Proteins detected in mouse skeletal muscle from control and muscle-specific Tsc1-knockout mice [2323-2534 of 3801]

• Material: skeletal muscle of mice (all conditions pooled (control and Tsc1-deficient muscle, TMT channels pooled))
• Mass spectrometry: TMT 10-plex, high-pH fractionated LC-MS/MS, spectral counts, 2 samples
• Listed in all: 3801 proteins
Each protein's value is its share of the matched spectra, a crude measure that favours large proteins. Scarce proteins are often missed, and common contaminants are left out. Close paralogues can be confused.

Alpha-synuclein (Snca) [O55042]: 47 ppm; Tubulin--tyrosine ligase-like protein 12 (Ttll12) [Q3UDE2]: 47 ppm; Leucine-rich repeat-containing protein 2 (Lrrc2) [Q8VDB8]: 47 ppm; Endophilin-A2 (Sh3gl1) [Q62419]: 47 ppm; Ubiquitin-fold modifier-conjugating enzyme 1 (Ufc1) [Q9CR09]: 47 ppm; Heterogeneous nuclear ribonucleoprotein H2 (Hnrnph2) [P70333]: 47 ppm; Torsin-1A-interacting protein 2 (Tor1aip2) [Q8BYU6]: 47 ppm; F-box only protein 22 (Fbxo22) [Q78JE5]: 47 ppm; Peptidyl-prolyl cis-trans isomerase C (Ppic) [P30412]: 47 ppm; Succinate dehydrogenase assembly factor 2, mitochondrial (Sdhaf2) [Q8C6I2]: 47 ppm; ER membrane protein complex subunit 3 (Emc3) [Q99KI3]: 47 ppm; Intermembrane lipid transfer protein VPS13A (Vps13a) [Q5H8C4]: 47 ppm; FAST kinase domain-containing protein 2, mitochondrial (Fastkd2) [Q922E6]: 47 ppm; Glutamate--cysteine ligase catalytic subunit (Gclc) [P97494]: 47 ppm; Epidermal growth factor receptor (Egfr) [Q01279]: 47 ppm; Probable E3 ubiquitin-protein ligase HERC4 (Herc4) [Q6PAV2]: 47 ppm; Rho GTPase-activating protein 1 (Arhgap1) [Q5FWK3]: 47 ppm; Pleckstrin homology-like domain family B member 1 (Phldb1) [Q6PDH0]: 47 ppm; Gamma-adducin (Add3) [Q9QYB5]: 47 ppm; Tudor domain-containing protein 3 (Tdrd3) [Q91W18]: 47 ppm; Rho GTPase-activating protein 17 (Arhgap17) [Q3UIA2]: 47 ppm; Proteasome assembly chaperone 1 (Psmg1) [Q9JK23]: 47 ppm; Zinc finger CCCH domain-containing protein 15 (Zc3h15) [Q3TIV5]: 47 ppm; Guanylate kinase (Guk1) [Q64520]: 47 ppm; Integrin beta-4 (Itgb4) [A2A863]: 47 ppm; Tubulin-specific chaperone A (Tbca) [P48428]: 47 ppm; Translocon-associated protein subunit gamma (Ssr3) [Q9DCF9]: 47 ppm; Nucleobindin-2 (Nucb2) [P81117]: 47 ppm; AP-1 complex subunit mu-1 (Ap1m1) [P35585]: 47 ppm; GTP-binding protein RAD (Rrad) [O88667]: 47 ppm.
E3 ubiquitin-protein ligase TRIM63 (Trim63) [Q38HM4]: 47 ppm; Uroporphyrinogen-III synthase (Uros) [P51163]: 47 ppm; BRISC and BRCA1-A complex member 1 (Babam1) [Q3UI43]: 47 ppm; Acidic leucine-rich nuclear phosphoprotein 32 family member E (Anp32e) [P97822]: 47 ppm; Synapse-associated protein 1 (Syap1) [Q9D5V6]: 47 ppm; Vesicle transport through interaction with t-SNAREs homolog 1B (Vti1b) [O88384]: 47 ppm; Plexin-A4 (Plxna4) [Q80UG2]: 47 ppm; Exportin-4 (Xpo4) [Q9ESJ0]: 47 ppm; Large ribosomal subunit protein uL23m (Mrpl23) [O35972]: 47 ppm; Protein-lysine methyltransferase METTL21C (Mettl21c) [Q8BLU2]: 47 ppm; Collagen alpha-2(XI) chain (Col11a2) [Q64739]: 47 ppm; Leucine-rich HEV glycoprotein (Lrg1) [Q91XL1]: 47 ppm; Tight junction protein 2 (Tjp2) [Q9Z0U1]: 47 ppm; Small ribosomal subunit protein mS25 (Mrps25) [Q9D125]: 47 ppm; Large ribosomal subunit protein bL28m (Mrpl28) [Q9D1B9]: 47 ppm; Phosphatidylserine lipase ABHD16A (Abhd16a) [Q9Z1Q2]: 47 ppm; Phosphatidylinositol 4-kinase type 2-alpha (Pi4k2a) [Q2TBE6]: 47 ppm; Armadillo repeat-containing protein 8 (Armc8) [Q9DBR3]: 47 ppm; ER membrane protein complex subunit 4 (Emc4) [Q9CZX9]: 47 ppm; Glutamyl aminopeptidase (Enpep) [P16406]: 47 ppm; AP2-associated protein kinase 1 (Aak1) [Q3UHJ0]: 47 ppm; Small ribosomal subunit protein uS17m (Mrps17) [Q9CQE3]: 47 ppm; Sulfide:quinone oxidoreductase, mitochondrial (Sqor) [Q9R112]: 47 ppm; V-type proton ATPase 116 kDa subunit a 1 (Atp6v0a1) [Q9Z1G4]: 47 ppm; Dual specificity protein phosphatase 13A (Dusp13a) [Q6B8I0]: 47 ppm; Myeloid-associated differentiation marker (Myadm) [O35682]: 47 ppm; Coenzyme Q-binding protein COQ10 homolog B, mitochondrial (Coq10a) [E9Q3H6]: 47 ppm; DCN1-like protein 1 (Dcun1d1) [Q9QZ73]: 47 ppm; Ubiquitin-like domain-containing CTD phosphatase 1 (Ublcp1) [Q8BGR9]: 47 ppm; Mitochondrial carrier homolog 1 (Mtch1) [Q791T5]: 47 ppm.
Coactosin-like protein (Cotl1) [Q9CQI6]: 47 ppm; Protein Smaug homolog 1 (Samd4a) [Q8CBY1]: 47 ppm; Paraspeckle component 1 (Pspc1) [Q8R326]: 47 ppm; Coiled-coil domain-containing protein 22 (Ccdc22) [Q9JIG7]: 46 ppm; Thioredoxin-related transmembrane protein 2 (Tmx2) [Q9D710]: 46 ppm; Guanine nucleotide-binding protein G(i) subunit alpha-2 (Gnai2) [P08752]: 46 ppm; Eukaryotic translation elongation factor 1 epsilon-1 (Eef1e1) [Q9D1M4]: 46 ppm; SH2/SH3 adapter protein Nck1 (Nck1) [Q99M51]: 46 ppm; Phosphoacetylglucosamine mutase (Pgm3) [Q9CYR6]: 46 ppm; Nondiscriminating glutamyl-tRNA synthetase EARS2, mitochondrial (Ears2) [Q9CXJ1]: 46 ppm; Large ribosomal subunit protein eL36 (Rpl36) [P47964]: 46 ppm; RNA-binding protein 10 (Rbm10) [Q99KG3]: 46 ppm; Sorting nexin-9 (Snx9) [Q91VH2]: 46 ppm; Cartilage intermediate layer protein 1 (Cilp) [Q66K08]: 46 ppm; Peroxisomal membrane protein 11B (Pex11b) [Q9Z210]: 46 ppm; [F-actin]-monooxygenase MICAL3 (Mical3) [Q8CJ19]: 46 ppm; Caveolin-2 (Cav2) [Q9WVC3]: 46 ppm; Leucine-rich repeat flightless-interacting protein 1 (Lrrfip1) [Q3UZ39]: 46 ppm; Large ribosomal subunit protein mL45 (Mrpl45) [Q9D0Q7]: 46 ppm; ATP-sensitive inward rectifier potassium channel 11 (Kcnj11) [Q61743]: 46 ppm; 55 kDa erythrocyte membrane protein (Mpp1) [P70290]: 46 ppm; AP-4 complex subunit epsilon-1 (Ap4e1) [Q80V94]: 46 ppm; Peptidyl-prolyl cis-trans isomerase FKBP10 (Fkbp10) [Q61576]: 46 ppm; Beta-hexosaminidase subunit beta (Hexb) [P20060]: 46 ppm; Fibroblast growth factor 1 (Fgf1) [P61148]: 46 ppm; EF-hand domain-containing protein D2 (Efhd2) [Q9D8Y0]: 46 ppm; Trafficking protein particle complex subunit 3 (Trappc3) [O55013]: 46 ppm; Cytochrome c oxidase assembly factor 3 homolog, mitochondrial (Coa3) [Q9D2R6]: 46 ppm; Osteoclast-stimulating factor 1 (Ostf1) [Q62422]: 46 ppm; NAD(P)H pyrophosphatase NUDT13, mitochondrial (Nudt13) [Q8JZU0]: 46 ppm.
Calcium/calmodulin-dependent protein kinase type 1 (Camk1) [Q91YS8]: 46 ppm; Poly(U)-binding-splicing factor PUF60 (Puf60) [Q3UEB3]: 46 ppm; N-acylneuraminate cytidylyltransferase (Cmas) [Q99KK2]: 46 ppm; Huntingtin-interacting protein 1 (Hip1) [Q8VD75]: 46 ppm; Sarcospan (Sspn) [Q62147]: 46 ppm; Secretory carrier-associated membrane protein 3 (Scamp3) [O35609]: 46 ppm; Methionine--tRNA ligase, mitochondrial (Mars2) [Q499X9]: 46 ppm; BolA-like protein 2 (Bola2) [Q8BGS2]: 46 ppm; ATPase inhibitor, mitochondrial (Atp5if1) [O35143]: 46 ppm; Selenide, water dikinase 1 (Sephs1) [Q8BH69]: 46 ppm; Protein LSM14 homolog A (Lsm14a) [Q8K2F8]: 43 ppm; Hsp70-binding protein 1 (Hspbp1) [Q99P31]: 42 ppm; Twinfilin-1 (Twf1) [Q91YR1]: 42 ppm; Dynein light chain roadblock-type 1 (Dynlrb1) [P62627]: 42 ppm; Transcription elongation factor A protein 3 (Tcea3) [P23881]: 42 ppm; Metalloreductase STEAP4 (Steap4) [Q923B6]: 42 ppm; E3 ubiquitin-protein ligase HECTD3 (Hectd3) [Q3U487]: 42 ppm; Protein LSM12 (Lsm12) [Q9D0R8]: 42 ppm; GRIP1-associated protein 1 (Gripap1) [Q8VD04]: 42 ppm; Protein transport protein Sec61 subunit beta (Sec61b) [Q9CQS8]: 42 ppm; Translation initiation factor IF-2, mitochondrial (Mtif2) [Q91YJ5]: 42 ppm; N-alpha-acetyltransferase 10 (Naa10) [Q9QY36]: 42 ppm; Sideroflexin-3 (Sfxn3) [Q91V61]: 42 ppm; Uroporphyrinogen decarboxylase (Urod) [P70697]: 42 ppm; Thiosulfate sulfurtransferase/rhodanese-like domain-containing protein 3 (Tstd3) [Q9D0B5]: 42 ppm; Steroid receptor RNA activator 1 (Sra1) [Q80VJ2]: 42 ppm; Ragulator complex protein LAMTOR2 (Lamtor2) [Q9JHS3]: 42 ppm; Splicing factor 3B subunit 6 (Sf3b6) [P59708]: 42 ppm; Peroxiredoxin-4 (Prdx4) [O08807]: 42 ppm; High mobility group protein HMG-I/HMG-Y (Hmga1) [P17095]: 42 ppm.
Methyltransferase-like 26 (Mettl26) [Q9DCS2]: 42 ppm; Actin-related protein 2/3 complex subunit 5 (Arpc5) [Q9CPW4]: 42 ppm; Pyrroline-5-carboxylate reductase 3 (Pycr3) [Q9DCC4]: 42 ppm; Thiamine-triphosphatase (Thtpa) [Q8JZL3]: 42 ppm; DAZ-associated protein 1 (Dazap1) [Q9JII5]: 42 ppm; Peroxisomal N(1)-acetyl-spermine/spermidine oxidase (Paox) [Q8C0L6]: 42 ppm; Syntaxin-16 (Stx16) [Q8BVI5]: 42 ppm; Alpha-1-acid glycoprotein 1 (Orm1) [Q60590]: 42 ppm; Proteasome activator complex subunit 3 (Psme3) [P61290]: 42 ppm; Complement component C1q receptor (Cd93) [O89103]: 42 ppm; Deaminated glutathione amidase (Nit1) [Q8VDK1]: 42 ppm; GPI-anchor transamidase component PIGS (Pigs) [Q6PD26]: 42 ppm; Transport and Golgi organization 2 homolog (Tango2) [P54797]: 42 ppm; Cation-dependent mannose-6-phosphate receptor (M6pr) [P24668]: 42 ppm; Choline transporter-like protein 2 (Slc44a2) [Q8BY89]: 42 ppm; NIF3-like protein 1 (Nif3l1) [Q9EQ80]: 42 ppm; DnaJ homolog subfamily A member 1 (Dnaja1) [P63037]: 42 ppm; Amine oxidase [flavin-containing] A (Maoa) [Q64133]: 42 ppm; Nuclear ubiquitous casein and cyclin-dependent kinase substrate 1 (Nucks1) [Q80XU3]: 42 ppm; Dolichyl-diphosphooligosaccharide--protein glycosyltransferase subunit MAGT1 (Magt1) [Q9CQY5]: 42 ppm; Thioredoxin-related transmembrane protein 1 (Tmx1) [Q8VBT0]: 42 ppm; E3 ubiquitin-protein ligase RNF14 (Rnf14) [Q9JI90]: 42 ppm; Enolase-phosphatase E1 (Enoph1) [Q8BGB7]: 42 ppm; Opioid growth factor receptor (Ogfr) [Q99PG2]: 42 ppm; Myotubularin-related protein 5 (Sbf1) [Q6ZPE2]: 42 ppm; Frataxin, mitochondrial (Fxn) [O35943]: 42 ppm; Multifunctional methyltransferase subunit TRM112-like protein (Trmt112) [Q9DCG9]: 42 ppm; Mitochondrial tRNA-specific 2-thiouridylase 1 (Trmu) [Q9DAT5]: 42 ppm; Thioredoxin domain-containing protein 12 (Txndc12) [Q9CQU0]: 42 ppm; BAG family molecular chaperone regulator 5 (Bag5) [Q8CI32]: 42 ppm.
Protein CutA (Cuta) [Q9CQ89]: 42 ppm; Small ribosomal subunit protein eS27-like (Rps27l) [Q6ZWY3]: 42 ppm; Ectonucleoside triphosphate diphosphohydrolase 2 (Entpd2) [O55026]: 42 ppm; Signal recognition particle 9 kDa protein (Srp9) [P49962]: 42 ppm; DDRGK domain-containing protein 1 (Ddrgk1) [Q80WW9]: 42 ppm; Small ribosomal subunit protein uS2m (Mrps2) [Q924T2]: 42 ppm; Elongator complex protein 1 (Elp1) [Q7TT37]: 42 ppm; Septin-8 (Septin8) [Q8CHH9]: 42 ppm; Putative protein-lysine deacylase ABHD14B (Abhd14b) [Q8VCR7]: 42 ppm; Histidine-rich calcium-binding protein (Hrc) [Q9WVE4]: 42 ppm; Amino acid transporter heavy chain SLC3A2 (Slc3a2) [P10852]: 42 ppm; Serine/threonine-protein phosphatase 2B catalytic subunit beta isoform (Ppp3cb) [P48453]: 42 ppm; Exportin-7 (Xpo7) [Q9EPK7]: 42 ppm; Tyrosine-protein phosphatase non-receptor type 3 (Ptpn3) [A2ALK8]: 42 ppm; D-3-phosphoglycerate dehydrogenase (Phgdh) [Q61753]: 42 ppm; C-type mannose receptor 2 (Mrc2) [Q64449]: 42 ppm; Golgi to ER traffic protein 4 homolog (Get4) [Q9D1H7]: 42 ppm; Vacuolar protein sorting-associated protein 33A (Vps33a) [Q9D2N9]: 42 ppm; Carboxypeptidase N subunit 2 (Cpn2) [Q9DBB9]: 42 ppm; Reactive oxygen species modulator 1 (Romo1) [P60603]: 42 ppm; Mitochondrial glutamate carrier 1 (Slc25a22) [Q9D6M3]: 42 ppm; ATPase family gene 2 protein homolog A (Afg2a) [Q3UMC0]: 42 ppm; Translocon-associated protein subunit delta (Ssr4) [Q62186]: 42 ppm; Large ribosomal subunit protein bL21m (Mrpl21) [Q9D1N9]: 42 ppm; Glutamine--tRNA ligase (Qars1) [Q8BML9]: 42 ppm; Exocyst complex component 3 (Exoc3) [Q6KAR6]: 42 ppm; Lipoyl synthase, mitochondrial (Lias) [Q99M04]: 42 ppm; Copper chaperone for superoxide dismutase (Ccs) [Q9WU84]: 42 ppm; Coiled-coil domain-containing protein 93 (Ccdc93) [Q7TQK5]: 42 ppm; Peptidyl-tRNA hydrolase 2, mitochondrial (Ptrh2) [Q8R2Y8]: 42 ppm.
Tubulin gamma-1 chain (Tubg1) [P83887]: 42 ppm; Liprin-beta-1 (Ppfibp1) [Q8C8U0]: 42 ppm; N-acetyl-D-glucosamine kinase (Nagk) [Q9QZ08]: 42 ppm; Ubiquitin-conjugating enzyme E2 G1 (Ube2g1) [P62254]: 42 ppm; Mitochondrial import inner membrane translocase subunit Tim10 B (Timm10b) [Q9WV96]: 42 ppm; Eukaryotic translation initiation factor 4E (Eif4e) [P63073]: 42 ppm; Small ribosomal subunit protein bS21m (Mrps21) [P58059]: 42 ppm; NEDD4-like E3 ubiquitin-protein ligase WWP1 (Wwp1) [Q8BZZ3]: 42 ppm; V-type proton ATPase subunit d 1 (Atp6v0d1) [P51863]: 42 ppm; Serine protease 56 (Prss56) [F2YMG0]: 42 ppm; Mitochondrial import inner membrane translocase subunit Tim23 (Timm23) [Q9WTQ8]: 42 ppm; Exocyst complex component 7 (Exoc7) [O35250]: 42 ppm; ATP-dependent Clp protease proteolytic subunit, mitochondrial (Clpp) [O88696]: 42 ppm; Nesprin-2 (Syne2) [Q6ZWQ0]: 42 ppm; Mitochondrial import receptor subunit TOM5 homolog (Tomm5) [B1AXP6]: 42 ppm; Exocyst complex component 4 (Exoc4) [O35382]: 42 ppm; Geranylgeranyl transferase type-2 subunit beta (Rabggtb) [P53612]: 42 ppm; Serine/arginine-rich splicing factor 4 (Srsf4) [Q8VE97]: 42 ppm; Induced myeloid leukemia cell differentiation protein Mcl-1 homolog (Mcl1) [P97287]: 42 ppm; DnaJ homolog subfamily B member 12 (Dnajb12) [Q9QYI4]: 42 ppm; Large ribosomal subunit protein mL44 (Mrpl44) [Q9CY73]: 42 ppm; Protein ATP1B4 (Atp1b4) [Q99ME6]: 42 ppm; Golgi resident protein GCP60 (Acbd3) [Q8BMP6]: 42 ppm; Protein prune homolog 2 (Prune2) [Q52KR3]: 42 ppm; Cyclin-dependent kinase 5 (Cdk5) [P49615]: 42 ppm; Synaptosomal-associated protein 29 (Snap29) [Q9ERB0]: 42 ppm; NAD kinase 2, mitochondrial (Nadk2) [Q8C5H8]: 42 ppm; TPR and ankyrin repeat-containing protein 1 (Trank1) [Q8BV79]: 42 ppm; Constitutive coactivator of PPAR-gamma-like protein 2 (Fam120c) [Q8C3F2]: 41 ppm; Extracellular superoxide dismutase [Cu-Zn] (Sod3) [O09164]: 41 ppm.
Inhibitor of nuclear factor kappa-B kinase-interacting protein (Ikbip) [Q9DBZ1]: 41 ppm; RB1-inducible coiled-coil protein 1 (Rb1cc1) [Q9ESK9]: 41 ppm.